== Protein content of a drug-sensitive Candida auris clinical isolate grown in RPMI (rows 1–322 of 3548) ==

Candida auris (now also called Candidozyma auris) is a yeast that colonizes skin and causes hospital outbreaks, often with resistance to several antifungal drug classes. This clinical isolate is susceptible to the common antifungals. Cells were grown for several hours in buffered RPMI medium, broken with glass beads, and their total extracted protein was digested and measured by label-free mass spectrometry.

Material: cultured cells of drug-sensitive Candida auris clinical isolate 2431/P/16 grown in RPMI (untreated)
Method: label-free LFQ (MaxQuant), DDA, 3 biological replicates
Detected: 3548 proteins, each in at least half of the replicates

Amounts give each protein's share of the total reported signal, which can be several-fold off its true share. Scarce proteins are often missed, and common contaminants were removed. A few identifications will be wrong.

1. B9J08_000274, Phosphopyruvate hydratase; 1.5%
2. B9J08_003610, Elongation factor 1-alpha; 1.4%
3. B9J08_000434, ADP/ATP translocase; 1.4%
4. B9J08_005314, Glucose-6-phosphate 1-epimerase; 1.1%
5. B9J08_005145, Histone H2B; 1.1%
6. B9J08_000645, Peroxiredoxin TSA1; 0.95%
7. B9J08_001227, Glyceraldehyde-3-phosphate dehydrogenase; 0.91%
8. B9J08_002992, HRXXH domain-containing protein; 0.79%
9. B9J08_003273, 40S ribosomal protein S18-B; 0.75%
10. B9J08_002855, Plasma membrane ATPase; 0.73%
11. B9J08_004146, Large ribosomal subunit protein eL14 domain-containing protein; 0.71%
12. B9J08_001870, 40S ribosomal protein S13; 0.71%
13. B9J08_002772, Elongation factor 2; 0.7%
14. B9J08_005458, Guanine nucleotide-binding protein subunit beta-like protein; 0.66%
15. B9J08_003756, 60S acidic ribosomal protein P2-B; 0.66%
16. B9J08_000107, 40S ribosomal protein S20; 0.64%
17. B9J08_003306, Glyceraldehyde-3-phosphate dehydrogenase; 0.59%
18. B9J08_000816, Nucleoside diphosphate kinase; 0.58%
19. B9J08_000091, 40S ribosomal protein S19-A; 0.58%
20. B9J08_003919, 60S ribosomal protein L27; 0.57%
21. B9J08_001860, Phosphoglycerate kinase; 0.56%
22. B9J08_000554, 60S ribosomal protein L25; 0.56%
23. B9J08_000020, ATP synthase subunit alpha; 0.56%
24. B9J08_000102, Heat shock protein SSB1; 0.55%
25. B9J08_001974, 40S ribosomal protein S3; 0.55%
26. B9J08_000711, 60S acidic ribosomal protein P0; 0.53%
27. B9J08_000486, Actin; 0.52%
28. B9J08_003127, 60S ribosomal protein L17-B; 0.52%
29. B9J08_003508, ATP synthase subunit beta; 0.51%
30. B9J08_003953, Ribosomal protein L19; 0.51%
31. B9J08_000764, Malate dehydrogenase; 0.51%
32. B9J08_001278, 60S ribosomal protein L16-B; 0.5%
33. B9J08_000632, Ubiquitin-40S ribosomal protein S27a; 0.49%
34. RPS1, 40S ribosomal protein S1; 0.48%
35. B9J08_003364, Heat shock protein SSA2; 0.48%
36. B9J08_002921, 40S ribosomal protein S11-A; 0.47%
37. B9J08_004761, 40S ribosomal protein S12; 0.46%
38. B9J08_003550, Uncharacterized protein; 0.45%
39. B9J08_003755, 40S ribosomal protein S15; 0.45%
40. B9J08_004999, 60S acidic ribosomal protein P2-A; 0.44%
41. B9J08_005336, 60S ribosomal protein L12-A; 0.44%
42. B9J08_000090, 60S ribosomal protein L18-A; 0.44%
43. B9J08_004434, 60S ribosomal protein L8; 0.44%
44. B9J08_004918, Hsp82-like protein; 0.44%
45. B9J08_004574, 60S ribosomal protein L7; 0.43%
46. B9J08_003615, Transketolase; 0.43%
47. B9J08_002350, 6-phosphogluconate dehydrogenase, decarboxylating; 0.43%
48. B9J08_000955, Ribosomal protein L24; 0.43%
49. B9J08_000605, 40S ribosomal protein S14; 0.43%
50. B9J08_002770, Isocitrate dehydrogenase; 0.39%
51. RPS0, 40S ribosomal protein S0; 0.39%
52. B9J08_001922, Ribosomal protein; 0.39%
53. B9J08_003107, 40S ribosomal protein S10-A; 0.39%
54. B9J08_000254, 40S ribosomal protein S17-B; 0.39%
55. B9J08_000064, 60S ribosomal protein L11-A; 0.38%
56. B9J08_005144, Histone H2A; 0.38%
57. B9J08_001851, Ribosomal protein L15; 0.37%
58. B9J08_001686, 40S ribosomal protein S4; 0.37%
59. B9J08_003248, 40S ribosomal protein S16; 0.37%
60. B9J08_002142, Peptidyl-prolyl cis-trans isomerase; 0.36%
61. B9J08_002322, 14-3-3 domain-containing protein; 0.36%
62. B9J08_000614, Uncharacterized protein; 0.35%
63. B9J08_002152, Translationally-controlled tumor protein homolog; 0.35%
64. B9J08_001940, Uncharacterized protein; 0.34%
65. B9J08_003393, 60S ribosomal protein L34-B; 0.34%
66. B9J08_005230, 60S ribosomal protein L20-A; 0.34%
67. B9J08_000203, 40S ribosomal protein S9-A; 0.34%
68. B9J08_000604, 40S ribosomal protein S22; 0.33%
69. B9J08_003288, 40S ribosomal protein S28-A; 0.33%
70. B9J08_004958, 60S ribosomal protein L6; 0.32%
71. B9J08_001753, Uncharacterized protein; 0.32%
72. B9J08_005138, Mitochondrial outer membrane protein porin; 0.32%
73. B9J08_005228, Transaldolase; 0.32%
74. B9J08_003023, 60S ribosomal protein L3; 0.31%
75. B9J08_003249, 60S ribosomal protein L13; 0.31%
76. B9J08_004038, Mitochondrial phosphate carrier protein; 0.3%
77. B9J08_002277, 60S ribosomal protein L35; 0.3%
78. B9J08_004990, 40S ribosomal protein S2; 0.29%
79. B9J08_002291, Nascent polypeptide-associated complex subunit beta; 0.28%
80. B9J08_002073, Histone H4; 0.28%
81. B9J08_001917, Uncharacterized protein; 0.28%
82. B9J08_003440, Ketol-acid reductoisomerase, mitochondrial; 0.28%
83. B9J08_000346, 60S ribosomal protein L28; 0.28%
84. B9J08_005239, Fructose-bisphosphate aldolase; 0.27%
85. B9J08_002367, 60S ribosomal protein L9-B; 0.27%
86. B9J08_000823, 60S ribosomal protein L44; 0.26%
87. B9J08_001875, Triosephosphate isomerase; 0.26%
88. B9J08_000996, ATP-dependent RNA helicase eIF4A; 0.26%
89. B9J08_000914, Elongation factor 1-beta; 0.25%
90. B9J08_005259, Ubiquitin-like protein SMT3; 0.25%
91. B9J08_002961, 40S ribosomal protein S8; 0.24%
92. B9J08_003313, 60S ribosomal protein L4-A; 0.24%
93. B9J08_003088, Aldehyde dehydrogenase domain-containing protein; 0.24%
94. B9J08_004067, 40S ribosomal protein S5; 0.24%
95. B9J08_004352, Adenosylhomocysteinase; 0.24%
96. B9J08_000808, Glucose-6-phosphate isomerase; 0.23%
97. B9J08_000727, 60S ribosomal protein L36; 0.23%
98. B9J08_001943, Dopey_N domain-containing protein; 0.23%
99. B9J08_003089, 40S ribosomal protein S24; 0.22%
100. B9J08_000498, Pyrophosphate phospho-hydrolase; 0.22%
101. B9J08_000694, Malate dehydrogenase; 0.22%
102. B9J08_005382, 60S ribosomal protein L32; 0.22%
103. B9J08_002652, Citrate synthase; 0.22%
104. B9J08_002459, Sphingolipid long chain base-responsive protein LSP1; 0.22%
105. B9J08_003634, 60S ribosomal protein L31-A; 0.22%
106. B9J08_004699, 40S ribosomal protein S25; 0.21%
107. B9J08_002819, Endoplasmic reticulum chaperone BiP; 0.21%
108. B9J08_005128, Succinate--CoA ligase; 0.21%
109. B9J08_000812, NADPH-dependent D-xylose reductase II,III; 0.21%
110. ADK1, Adenylate kinase; 0.21%
111. B9J08_005099, 60S ribosomal protein L5; 0.21%
112. B9J08_002072, Histone H3; 0.21%
113. B9J08_005161, Mannose-1-phosphate guanyltransferase; 0.21%
114. B9J08_003147, AP-2 complex subunit alpha; 0.2%
115. B9J08_001296, Fatty acid synthase subunit beta; 0.2%
116. B9J08_004737, Acetyltransferase component of pyruvate dehydrogenase complex; 0.2%
117. B9J08_002718, 60S ribosomal protein L24; 0.2%
118. B9J08_000278, THUMP domain-containing protein; 0.2%
119. B9J08_002420, Fatty acid synthase subunit alpha; 0.2%
120. B9J08_004375, Phosphoglycerate mutase; 0.2%
121. B9J08_000136, Large ribosomal subunit protein eL38; 0.2%
122. B9J08_000209, 60S acidic ribosomal protein P1-B; 0.19%
123. B9J08_004702, Acetyl-CoA deacylase; 0.19%
124. B9J08_001169, Glutamine amidotransferase type-1 domain-containing protein; 0.19%
125. B9J08_000650, Succinate--CoA ligase; 0.19%
126. B9J08_003365, Acetyl-coenzyme A synthetase; 0.18%
127. B9J08_003138, ATP synthase subunit 4; 0.18%
128. B9J08_002813, Elongation factor 3; 0.18%
129. B9J08_004914, Aconitate hydratase, mitochondrial; 0.18%
130. B9J08_000771, 40S ribosomal protein S6; 0.18%
131. B9J08_004599, Uncharacterized protein; 0.18%
132. B9J08_000082, GTP-binding nuclear protein; 0.18%
133. B9J08_003517, Ornithine aminotransferase; 0.18%
134. B9J08_001856, Copper transporter; 0.18%
135. B9J08_005166, AAA+ ATPase domain-containing protein; 0.17%
136. B9J08_002608, Uncharacterized protein; 0.17%
137. B9J08_000998, 40S ribosomal protein S21; 0.17%
138. B9J08_002906, Protein translocase SEC61 complex gamma subunit, archaeal and eukaryotic; 0.17%
139. B9J08_005505, Cytochrome b-c1 complex subunit Rieske, mitochondrial; 0.17%
140. B9J08_000461, 40S ribosomal protein S27; 0.17%
141. B9J08_002315, Reticulon-like protein; 0.17%
142. B9J08_004224, Isocitrate dehydrogenase; 0.16%
143. B9J08_002600, Phosphomannomutase; 0.16%
144. B9J08_004431, 60S ribosomal protein L2-A; 0.16%
145. B9J08_005207, Pyruvate dehydrogenase E1 component subunit beta; 0.16%
146. B9J08_000543, Thioredoxin; 0.16%
147. B9J08_001090, Thioredoxin reductase; 0.16%
148. B9J08_003632, Pyruvate kinase; 0.15%
149. B9J08_001081, 60S ribosomal protein L23-B; 0.15%
150. B9J08_002712, Protein disulfide-isomerase; 0.15%
151. B9J08_000384, 1,3-beta-glucanosyltransferase; 0.15%
152. B9J08_002298, Catalase; 0.15%
153. B9J08_001467, S-adenosylmethionine synthase; 0.15%
154. B9J08_004744, Signal recognition particle subunit SRP68; 0.15%
155. B9J08_002601, 60S ribosomal protein L10; 0.15%
156. B9J08_000058, Pyridoxal 5-phosphate synthase (glutamine hydrolyzing); 0.14%
157. B9J08_004331, Alcohol dehydrogenase 1; 0.14%
158. B9J08_000339, Uncharacterized protein; 0.14%
159. B9J08_002231, Pyruvate decarboxylase; 0.14%
160. B9J08_003667, GTP-binding protein ypt1; 0.14%
161. B9J08_003861, Transcription elongation factor SPT5; 0.14%
162. B9J08_002276, ADP-ribosylation factor 1; 0.14%
163. B9J08_004217, Uncharacterized protein; 0.14%
164. B9J08_000774, Polyadenylate-binding protein; 0.14%
165. B9J08_000976, Dihydrolipoyl dehydrogenase; 0.14%
166. B9J08_000938, MFS domain-containing protein; 0.14%
167. B9J08_005225, Serine hydroxymethyltransferase; 0.14%
168. B9J08_003665, Adenosine kinase; 0.14%
169. B9J08_003730, Acetyl-CoA acetyltransferase IA; 0.13%
170. B9J08_000071, Sphingolipid long chain base-responsive protein PIL1; 0.13%
171. B9J08_002962, Cysteine proteinase 1, mitochondrial; 0.13%
172. B9J08_004005, ATP synthase subunit 5, mitochondrial; 0.13%
173. B9J08_003973, Uncharacterized protein; 0.13%
174. B9J08_003996, Histone H2A; 0.13%
175. B9J08_001910, Uncharacterized protein; 0.13%
176. B9J08_002566, Phosphotransferase; 0.13%
177. B9J08_000648, Peptidyl-prolyl cis-trans isomerase; 0.13%
178. B9J08_003681, NADH-cytochrome b5 reductase; 0.13%
179. B9J08_002345, Alpha-NAC; 0.13%
180. B9J08_004266, ATP synthase subunit e, mitochondrial; 0.12%
181. B9J08_004391, 60S ribosomal protein L43; 0.12%
182. B9J08_001817, Uncharacterized protein; 0.12%
183. B9J08_002719, 60S ribosomal protein L30; 0.12%
184. B9J08_004500, 3-hydroxy-3-methylglutaryl coenzyme A synthase; 0.12%
185. B9J08_003285, ACB domain-containing protein; 0.12%
186. B9J08_000010, Carnitine O-acetyltransferase, mitochondrial; 0.12%
187. B9J08_003146, ATP synthase subunit d, mitochondrial; 0.11%
188. B9J08_001311, Actin-depolymerizing factor 1; 0.11%
189. B9J08_001928, MSP domain-containing protein; 0.11%
190. B9J08_005349, ATP synthase subunit gamma; 0.11%
191. B9J08_002422, Hyaluronan/mRNA-binding protein domain-containing protein; 0.11%
192. B9J08_003991, Heat shock protein 60, mitochondrial; 0.11%
193. B9J08_000492, Myosin-2; 0.11%
194. B9J08_000480, Cell division control protein 48; 0.11%
195. B9J08_000185, 40S ribosomal protein S7; 0.11%
196. B9J08_001850, 5-aminoimidazole-4-carboxamide ribonucleotide formyltransferase; 0.11%
197. B9J08_004273, Cytochrome c oxidase subunit 6, mitochondrial; 0.1%
198. B9J08_000178, Oleate-induced peroxisomal protein POX18; 0.1%
199. B9J08_004696, Threonine synthase; 0.1%
200. B9J08_005319, Nicotinamide-nucleotide adenylyltransferase; 0.1%
201. B9J08_000701, FAD-binding FR-type domain-containing protein; 0.096%
202. B9J08_001031, Peptidylprolyl isomerase; 0.096%
203. B9J08_005018, Thymidylate synthase; 0.095%
204. B9J08_003650, Peptidyl-prolyl cis-trans isomerase; 0.094%
205. B9J08_001989, UTP--glucose-1-phosphate uridylyltransferase; 0.094%
206. B9J08_002478, Aspartate transaminase; 0.093%
207. B9J08_002392, Mannose-6-phosphate isomerase; 0.092%
208. B9J08_002109, Endo-1,3(4)-beta-glucanase; 0.091%
209. B9J08_003785, Pyruvate dehydrogenase E1 component subunit alpha; 0.091%
210. B9J08_005253, Ribosomal protein L37; 0.091%
211. B9J08_000507, Succinate dehydrogenase [ubiquinone] flavoprotein subunit, mitochondrial; 0.089%
212. B9J08_002967, Uncharacterized protein; 0.088%
213. B9J08_004072, Uncharacterized protein; 0.088%
214. B9J08_002143, Thioredoxin domain-containing protein; 0.087%
215. B9J08_000173, Cytochrome c1, heme protein, mitochondrial; 0.087%
216. B9J08_000563, CobW C-terminal domain-containing protein; 0.086%
217. B9J08_002970, Multiprotein-bridging factor 1; 0.085%
218. B9J08_003238, Elongation factor Tu; 0.085%
219. B9J08_005387, Eukaryotic translation initiation factor 5A; 0.084%
220. B9J08_005380, Uncharacterized protein; 0.084%
221. B9J08_000174, cystathionine gamma-lyase; 0.084%
222. B9J08_001420, Nuclear segregation protein BFR1; 0.084%
223. B9J08_000948, Arf-GAP domain-containing protein; 0.084%
224. B9J08_002477, Uncharacterized protein; 0.084%
225. B9J08_002610, Uncharacterized protein; 0.083%
226. B9J08_003889, GTP-binding protein RHO1; 0.083%
227. B9J08_003126, Cytochrome b-c1 complex subunit 8; 0.083%
228. B9J08_002749, Ubiquitin-conjugating enzyme E2 4; 0.082%
229. B9J08_000587, Profilin; 0.082%
230. B9J08_000692, RanBD1 domain-containing protein; 0.082%
231. B9J08_004189, Ferroxidase; 0.081%
232. B9J08_000306, Protein farnesyltransferase subunit beta; 0.081%
233. B9J08_003276, Alpha-1,4 glucan phosphorylase; 0.081%
234. B9J08_002010, Small COPII coat GTPase SAR1; 0.081%
235. B9J08_004714, Proliferating cell nuclear antigen; 0.081%
236. B9J08_005390, Uncharacterized protein; 0.08%
237. B9J08_004853, Structural maintenance of chromosomes protein; 0.079%
238. B9J08_005057, Seryl-tRNA synthetase; 0.078%
239. B9J08_004505, Striatin domain-containing protein; 0.078%
240. B9J08_000469, Dihydrolipoyllysine-residue succinyltransferase; 0.077%
241. B9J08_004357, Cys-Gly metallodipeptidase DUG1; 0.077%
242. B9J08_002078, Aspartate carbamoyltransferase; 0.076%
243. B9J08_002453, Branched-chain-amino-acid aminotransferase; 0.076%
244. B9J08_001207, Fumarate hydratase; 0.076%
245. B9J08_003005, Cytochrome c oxidase subunit; 0.076%
246. B9J08_000354, EF-hand domain-containing protein; 0.075%
247. B9J08_001066, WAC domain-containing protein; 0.075%
248. B9J08_003611, CBS domain-containing protein; 0.074%
249. B9J08_004510, Inorganic phosphate transport PHO88; 0.074%
250. B9J08_001421, Isopentenyl-diphosphate Delta-isomerase; 0.073%
251. B9J08_003502, Protein transport protein Sec61 subunit beta; 0.073%
252. B9J08_003385, ATPase inhibitor, mitochondrial; 0.072%
253. B9J08_001018, Biotin carboxylase; 0.071%
254. B9J08_003684, Glycerol-3-phosphate dehydrogenase; 0.071%
255. B9J08_001429, Complex III subunit 7; 0.069%
256. B9J08_002363, Oxoglutarate dehydrogenase (succinyl-transferring); 0.069%
257. B9J08_005340, Sterol 24-C-methyltransferase; 0.068%
258. B9J08_002854, PUM-HD domain-containing protein; 0.067%
259. B9J08_001243, Eukaryotic translation initiation factor 4E; 0.067%
260. B9J08_001907, Glycolipid 2-alpha-mannosyltransferase; 0.066%
261. B9J08_002390, Ubiquitin-activating enzyme E1 1; 0.066%
262. B9J08_004776, Alkaline phosphatase; 0.066%
263. B9J08_003512, ATP-dependent RNA helicase SUB2; 0.066%
264. B9J08_004317, Multifunctional fusion protein; 0.066%
265. B9J08_001385, J domain-containing protein; 0.066%
266. B9J08_001885, 60S ribosomal protein L22; 0.066%
267. B9J08_003394, Uncharacterized protein; 0.065%
268. B9J08_003449, Glycerol-3-phosphate dehydrogenase; 0.065%
269. B9J08_002876, Calmodulin; 0.064%
270. B9J08_003708, Diadenosine tetraphosphate synthetase; 0.064%
271. B9J08_001893, H(+)-transporting two-sector ATPase; 0.064%
272. B9J08_001765, Leucyl-tRNA synthetase; 0.063%
273. B9J08_004771, Rab-GAP TBC domain-containing protein; 0.063%
274. B9J08_000243, GOLD domain-containing protein; 0.063%
275. B9J08_000055, Homoserine dehydrogenase; 0.062%
276. B9J08_000382, 5-methyltetrahydropteroyltriglutamate--homocysteine S-methyltransferase; 0.062%
277. B9J08_001369, L-ornithine N(5)-monooxygenase; 0.062%
278. B9J08_005528, GMP synthase [glutamine-hydrolyzing]; 0.062%
279. B9J08_003053, Uncharacterized protein; 0.062%
280. B9J08_004192, NAD-specific glutamate dehydrogenase; 0.061%
281. B9J08_002185, Phospho-2-dehydro-3-deoxyheptonate aldolase; 0.061%
282. B9J08_001759, Ceramide very long chain fatty acid hydroxylase; 0.061%
283. B9J08_003747, ATP synthase subunit g, mitochondrial; 0.06%
284. B9J08_002501, Very-long-chain 3-oxoacyl-CoA reductase; 0.06%
285. B9J08_005123, Formyltetrahydrofolate synthetase; 0.06%
286. B9J08_001853, Uncharacterized protein; 0.06%
287. B9J08_000460, Aspartate aminotransferase; 0.06%
288. B9J08_002689, Succinate dehydrogenase [ubiquinone] iron-sulfur subunit, mitochondrial; 0.06%
289. B9J08_004237, CS domain-containing protein; 0.059%
290. B9J08_000528, Superoxide dismutase; 0.059%
291. B9J08_003986, Small GTP-binding protein; 0.059%
292. B9J08_004821, STI1 domain-containing protein; 0.059%
293. B9J08_004618, Cystathionine beta-synthase; 0.059%
294. B9J08_002206, Clathrin light chain; 0.059%
295. B9J08_003442, Glutathione peroxidase; 0.058%
296. B9J08_002348, Nucleolar complex-associated protein 3; 0.058%
297. B9J08_003069, Clathrin heavy chain; 0.058%
298. B9J08_004989, Mitochondrial outer membrane protein OM14 C-terminal domain-containing protein; 0.058%
299. B9J08_002763, AMP-binding domain-containing protein; 0.058%
300. B9J08_000084, Uncharacterized protein; 0.057%
301. B9J08_004382, Receptor L-domain domain-containing protein; 0.057%
302. B9J08_002375, Saccharopine dehydrogenase [NADP(+), L-glutamate-forming]; 0.057%
303. B9J08_003292, Uncharacterized protein; 0.057%
304. B9J08_000740, Glutamate dehydrogenase; 0.056%
305. B9J08_003500, Uncharacterized protein; 0.056%
306. B9J08_005447, Rab GDP dissociation inhibitor; 0.056%
307. B9J08_001228, Dolichyl-phosphate-mannose--protein mannosyltransferase; 0.055%
308. B9J08_000039, GOLD domain-containing protein; 0.055%
309. B9J08_001150, V-type proton ATPase subunit G; 0.055%
310. B9J08_001701, Vacuolar proton pump subunit B; 0.055%
311. B9J08_000878, 60S ribosomal protein L33-A; 0.055%
312. FKS1, 1,3-beta-D-glucan-UDP glucosyltransferase; 0.055%
313. B9J08_000800, Adenylosuccinate lyase; 0.055%
314. B9J08_000320, Phosphoglycerate dehydrogenase; 0.054%
315. B9J08_004583, 2-dehydropantolactone reductase; 0.054%
316. B9J08_003819, Glutathione reductase; 0.054%
317. B9J08_005440, Probable electron transfer flavoprotein subunit alpha; 0.054%
318. B9J08_002401, t-SNARE coiled-coil homology domain-containing protein; 0.053%
319. B9J08_003245, Tubulin beta chain; 0.052%
320. B9J08_005245, 1,3-beta-glucanosyltransferase; 0.052%
321. B9J08_001606, AIR synthase; 0.052%
322. B9J08_004499, Tubulin alpha chain; 0.052%

The most abundant proteins are the usual core of a growing yeast: glycolytic enzymes such as enolase, glyceraldehyde-3-phosphate dehydrogenase and phosphoglycerate kinase, translation elongation factors, many ribosomal proteins, the mitochondrial ADP/ATP carrier and the plasma-membrane proton ATPase. The peroxiredoxin Tsa1 and the chaperones Ssb1, Ssa2 and an Hsp90 homologue also rank high. Many proteins carry only automated domain-based names because this genome is poorly annotated.